Title: Ubiquitin carboxyl-terminal hydrolase 47 (Usp47) in Mus musculus [Q8BY87] (entries 1 to 166 of 333)

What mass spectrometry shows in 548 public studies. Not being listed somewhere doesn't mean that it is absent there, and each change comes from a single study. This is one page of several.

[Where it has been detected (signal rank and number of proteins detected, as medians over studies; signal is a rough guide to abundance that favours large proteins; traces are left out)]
embryo head: no. 200 of 7400 (1 study)
spermatocytes: no. 380 of 7000 (1 study)
ML-1 cells: no. 470 of 7000 (1 study)
cortical astrocytes: no. 480 of 6500 (1 study)
B16-F10 cells: no. 520 of 7400 (1 study)
NSC-34 cells: no. 500 of 6300 (1 study)
diaphragm: no. 500 of 6100 (1 study)
anterior presomitic mesoderm: no. 600 of 7500 (1 study)
posterior presomitic mesoderm: no. 650 of 7400 (1 study)
somites: no. 660 of 7500 (1 study)
B16 cells: no. 580 of 5600 (1 study)
round spermatids: no. 620 of 6100 (2 studies, 330 to 910)
pre-B cells: no. 450 of 3100 (1 study)
alveolar type 2 cells: no. 520 of 3700 (1 study)
LLC cells: no. 670 of 5500 (1 study)
cortical neurons (Mus musculus with West Nile virus): no. 640 of 4800 (1 study)
MH22a cells: no. 740 of 6300 (1 study)
neocortex: no. 750 of 5100 (1 study)
Hepa 1-6 cells: no. 920 of 7800 (1 study)
E0771 cells: no. 840 of 6000 (1 study)
lung fibroblasts: no. 910 of 7100 (1 study)
lymph node T cells: no. 970 of 7000 (1 study)
N9 microglia: no. 930 of 6300 (1 study)
activated CD4+ T cells: no. 840 of 4600 (2 studies, 610 to 1100)
induced regulatory T cells: no. 760 of 3800 (1 study)
testis: no. 990 of 5500 (8 studies, middle half 550 to 1300)
spermatogonia: no. 1000 of 5900 (2 studies, 910 to 1200)
podocytes: no. 1200 of 7400 (1 study)
Pfa1 embryonic fibroblasts: no. 620 of 1900 (1 study)
natural killer cells: no. 960 of 4600 (1 study)
Th2 cells: no. 1200 of 7200 (2 studies, 1000 to 1400)
preCFU-E bone marrow progenitors: no. 980 of 4400 (1 study)
head: no. 1100 of 5800 (1 study)
rectus femoris muscle: no. 770 of 2700 (1 study)
KPK cells: no. 910 of 3700 (1 study)
pericytes: no. 1100 of 5000 (1 study)
reticulocytes: no. 690 of 2000 (1 study)
triceps brachii muscle: no. 700 of 2000 (1 study)
blood progenitor cells: no. 1400 of 8300 (1 study)
activated splenocytes: no. 1100 of 5000 (1 study)
muscle: no. 940 of 3500 (2 studies, 900 to 980)
muscle satellite cells: no. 840 of 2700 (1 study)
retinal progenitor cells: no. 1100 of 4700 (1 study)
oocytes: no. 990 of 3600 (4 studies, 790 to 1200)
B cells: no. 1400 of 6800 (2 studies, 620 to 2100)
Th17 cells: no. 1300 of 6000 (1 study)
embryonic cerebral cortex: no. 1300 of 6200 (2 studies)
mammary tumor cells: no. 890 of 2700 (1 study)
neuroblastoma tumor: no. 1600 of 8200 (2 studies, 1300 to 1800)
colon epithelial cells: no. 1400 of 6800 (3 studies, 630 to 1500)
thalamus: no. 1600 of 8800 (1 study)
naive CD4+ T cells: no. 1100 of 4200 (2 studies, 1000 to 1300)
tenocytes: no. 1400 of 6200 (1 study)
MII oocytes: no. 1300 of 5200 (3 studies, 1100 to 2100)
TtT/GF cells: no. 790 of 2000 (1 study)
glomeruli: no. 1800 of 9700 (1 study)
AML cells: no. 1400 of 5600 (1 study)
activated T cells: no. 880 of 2300 (1 study)
spinal cord neural stem cells: no. 1400 of 5400 (1 study)
muscle-tendon junction: no. 1100 of 3400 (1 study)
tail tendon: no. 920 of 2300 (1 study)
cortical neurons: no. 1500 of 5800 (6 studies, 620 to 2600)
cardiac outflow tract: no. 1500 of 6200 (1 study)
embryo: no. 1400 of 5400 (2 studies, 1400 to 1500)
NIH-3T3 cells: no. 1400 of 5300 (6 studies, 1100 to 1500)
lens: no. 1100 of 3100 (2 studies)
skin fibroblasts: no. 1500 of 5400 (1 study)
cardiomyocytes: no. 1500 of 5800 (2 studies, 1000 to 2000)
preMegE bone marrow progenitors: no. 1300 of 4200 (1 study)
iKras PDAC cells: no. 1500 of 5100 (1 study)
fetal liver HSPCs: no. 1300 of 3800 (1 study)
fibroblasts: no. 1700 of 6400 (2 studies, 1300 to 2000)
activated B cells: no. 1800 of 7800 (2 studies, 1500 to 2200)
neural retina: no. 1700 of 6200 (2 studies, 1400 to 1900)
soleus muscle: no. 1500 of 4800 (5 studies, 880 to 2000)
C2C12 cells: no. 1700 of 6100 (2 studies, 1300 to 2100)
MPC3 cells: no. 1100 of 2500 (1 study)
embryonic fibroblasts: no. 1600 of 5900 (22 studies, middle half 1200 to 2000)
Ba/F3 cells: no. 1500 of 4900 (3 studies, 1200 to 1800)
KP-1 cells: no. 1300 of 3600 (1 study)
hepatocytes: no. 1900 of 7600 (3 studies, 1100 to 4000)
alveolar macrophages: no. 1400 of 4000 (1 study)
MutuDC cells: no. 1800 of 6400 (1 study)
heart left ventricle: no. 1500 of 4600 (4 studies, 950 to 2000)
back skin: no. 1300 of 3600 (1 study)
tibialis anterior muscle: no. 1100 of 2400 (2 studies, 840 to 1300)
paw skin: no. 1900 of 6900 (2 studies, 200 to 3500)
cytotoxic T cells: no. 1800 of 6600 (5 studies, 1500 to 1900)
γδT17 cells: no. 1800 of 6100 (1 study)
late 2-cell embryo: no. 1700 of 5200 (2 studies, 1200 to 2200)
late 1-cell embryo: no. 1700 of 5200 (2 studies, 1200 to 2200)
bEnd.3 cells: no. 1700 of 5300 (2 studies, 1700 to 1800)
liver sinusoidal endothelial cells: no. 1900 of 6500 (1 study)
Neuro-2a cells: no. 2000 of 7200 (2 studies, 1600 to 2400)
mini-oocytes: no. 1800 of 6000 (1 study)
kidney medullary cells: no. 1500 of 4200 (1 study)
quadriceps muscle: no. 1300 of 3100 (3 studies, 1100 to 1900)
full-grown oocytes: no. 1400 of 3200 (2 studies, 1300 to 1500)
preosteoclasts: no. 1800 of 5600 (1 study)
spleen: no. 2000 of 6600 (11 studies, middle half 1800 to 2700)
jejunum: no. 2000 of 6700 (2 studies, 2000 to 2100)
mast cells: no. 2000 of 6600 (1 study)
skeletal muscle: no. 1500 of 3700 (12 studies, middle half 1200 to 1700)
lineage-negative bone marrow cells: no. 1600 of 4000 (1 study)
prefrontal cortex: no. 1900 of 5600 (4 studies, 1600 to 2500)
lung neutrophils: no. 1700 of 4200 (1 study)
neural stem cells: no. 1600 of 4000 (3 studies, 1200 to 1900)
1-cell embryo: no. 1300 of 2500 (1 study)
spinal cord stem cell cultures: no. 1800 of 4900 (1 study)
primary neurons: no. 2500 of 9200 (1 study)
peritoneal mast cells: no. 1800 of 4700 (1 study)
spleen T cells: no. 1500 of 3300 (1 study)
pancreatic epithelial cells: no. 1900 of 5400 (1 study)
neural progenitor cells: no. 1800 of 4600 (2 studies, 1300 to 2300)
pancreatic islets: no. 2200 of 7200 (4 studies, 1700 to 3300)
liver: no. 1900 of 5200 (70 studies, middle half 1400 to 2500)
gastrocnemius muscle: no. 1500 of 3400 (5 studies, 770 to 1600)
NCU10K cells: no. 1600 of 3600 (1 study)
cortical cultures (Mus musculus with Human alphaherpesvirus 1): no. 1700 of 4100 (1 study)
liver endothelial cells: no. 1700 of 4100 (1 study)
cultured hippocampal neurons: no. 1800 of 4400 (1 study)
olfactory bulb: no. 1800 of 4800 (2 studies, 1700 to 2000)
forebrain: no. 2300 of 7600 (1 study)
2-cell embryo: no. 1300 of 2200 (1 study)
T-cell blasts: no. 1700 of 4100 (1 study)
bone marrow neutrophils: no. 1700 of 4000 (3 studies, 1500 to 2500)
lung adenocarcinoma cells: no. 2100 of 5500 (1 study)
naive CD8+ T cells: no. 1900 of 4700 (2 studies, 1500 to 2300)
gastruloids: no. 2000 of 5000 (1 study)
nucleus pulposus: no. 1800 of 4300 (1 study)
LM3 cells: no. 2100 of 5800 (1 study)
cerebral cortex: no. 2200 of 6300 (9 studies, middle half 1800 to 2700)
ileum: no. 2200 of 6100 (1 study)
T cells: no. 2200 of 6100 (3 studies, 2200 to 2500)
ovary: no. 2400 of 6900 (2 studies)
midbrain: no. 2100 of 5100 (1 study)
AML12 cells: no. 1900 of 4100 (3 studies, 1600 to 2000)
muscle stem cells: no. 2200 of 5900 (2 studies, 1500 to 2900)
pancreas: no. 2400 of 7000 (3 studies, 600 to 2600)
hippocampal neurons: no. 2500 of 7300 (2 studies, 2400 to 2600)
4-cell embryo: no. 1800 of 3600 (2 studies, 1300 to 2200)
lung tumor: no. 2100 of 5000 (2 studies, 1800 to 2300)
bone marrow monocytes: no. 1900 of 4100 (1 study)
small intestine: no. 2300 of 6000 (2 studies, 2100 to 2500)
kidney: no. 2300 of 5800 (18 studies, middle half 1700 to 2800)
Paneth cells: no. 2000 of 4600 (1 study)
8-cell embryo: no. 1900 of 3900 (2 studies, 1300 to 2400)
Pfa1 cells: no. 1900 of 4100 (1 study)
MIN6 cells: no. 2300 of 5600 (2 studies, 1600 to 3000)
brain: no. 2300 of 5900 (30 studies, middle half 1900 to 3100)
striatum: no. 2400 of 6100 (6 studies, 1400 to 4200)
retina: no. 2000 of 4500 (9 studies, middle half 1600 to 2600)
primary hepatocytes: no. 2100 of 4900 (2 studies, 2000 to 2300)
kidney abscess (Mus musculus with Staphylococcus aureus): no. 1400 of 2100 (1 study)
proximal colon: no. 2400 of 5900 (1 study)
bone marrow: no. 2700 of 7600 (2 studies, 2300 to 3100)
distal colon: no. 2400 of 6000 (1 study)
dorsal root ganglion: no. 2900 of 8800 (2 studies, 2600 to 3300)
lung: no. 2400 of 6000 (16 studies, middle half 1700 to 2900)
primary myoblasts: no. 2200 of 5000 (2 studies, 1800 to 2700)
lens fiber cells: no. 1500 of 2300 (1 study)
left atrium: no. 2300 of 5300 (2 studies, 1700 to 2900)
inhibitory forebrain neurons: no. 1900 of 3800 (1 study)
right atrium: no. 2300 of 5500 (2 studies, 1800 to 2900)
hippocampus: no. 2300 of 5400 (20 studies, middle half 2000 to 2800)
bone marrow-derived macrophages: no. 2500 of 6200 (7 studies, 810 to 3200)